## Venom proteome of the eastern green mamba (Dendroaspis angusticeps)

Lyophilized venom pooled from several eastern green mambas was digested with trypsin and analysed by label-free LC-MS/MS against all snake protein sequences in UniProt. Mamba venoms consist mainly of small three-finger toxins, which act on receptors and enzymes of the nervous system, and Kunitz-type dendrotoxins, which block voltage-gated potassium channels.

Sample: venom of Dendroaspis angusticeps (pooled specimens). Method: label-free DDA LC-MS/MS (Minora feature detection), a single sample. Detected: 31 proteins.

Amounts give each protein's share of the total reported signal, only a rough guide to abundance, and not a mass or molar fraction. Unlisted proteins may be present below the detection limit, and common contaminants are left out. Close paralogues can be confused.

1. P01404 – Toxin F-VIII; 260000 ppm
2. P01408 – Synergistic-type venom protein C9S3, chain 1; 210000 ppm
3. P0C1Z0 – Fasciculin-2; 130000 ppm
4. P01411 – Synergistic-type venom protein C8S2, chain 2; 110000 ppm
5. P81946 – Thrombostatin; 56000 ppm
6. P18328 – Muscarinic toxin 2; 42000 ppm
7. P25687 – Toxin MIT1; 32000 ppm
8. P00984 – Kunitz-type serine protease inhibitor dendrotoxin E; 26000 ppm
9. P01410 – Synergistic-type venom protein C8S2, chain 1; 17000 ppm
10. P00981 – Kunitz-type serine protease inhibitor homolog dendrotoxin K; 14000 ppm
11. A0A1Z0YU59 – Mambaquaretin-1; 10000 ppm
12. P81658 – Kunitz-type serine protease inhibitor homolog calcicludine; 10000 ppm
13. C0HJT4 – Toxin Tx7335; 9300 ppm
14. P00982 – Kunitz-type serine protease inhibitor homolog delta-dendrotoxin; 9200 ppm
15. P25681 – Acetylcholinesterase toxin C; 8000 ppm
16. P00980 – Kunitz-type serine protease inhibitor homolog alpha-dendrotoxin; 5100 ppm
17. C0HJB0 – Mambalgin-3; 5100 ppm
18. P18329 – Toxin C13S1C1; 4500 ppm
19. P80495 – Adrenergic toxin rho-elapitoxin-Dp1a; 3200 ppm
20. P00979 – Kunitz-type serine protease inhibitor homolog dendrotoxin I; 3200 ppm
21. P22947 – Calciseptin; 3200 ppm
22. P81030 – Muscarinic toxin 1; 2600 ppm
23. P81031 – Muscarinic toxin 3; 2500 ppm
24. P80494 – Muscarinic toxin alpha; 2500 ppm
25. Q8QGP7 – Natriuretic peptide DNP-2; 1000 ppm
26. P01406 – Toxin S5C4; 760 ppm
27. Q8QGR0 – Muscarinic toxin 7; 600 ppm
28. P25684 – Toxin C10S2C2; 400 ppm
29. P85092 – Toxin AdTx1; 390 ppm
30. P60237 – Muscarinic toxin 2; 350 ppm
31. P86419 – Rho-elapitoxin-Da1b; 24 ppm

Three-finger toxins dominate, including fasciculin-2, which inhibits acetylcholinesterase, and several muscarinic toxins that bind muscarinic acetylcholine receptors. Kunitz-type dendrotoxins and calcicludine are each present at a few percent or less.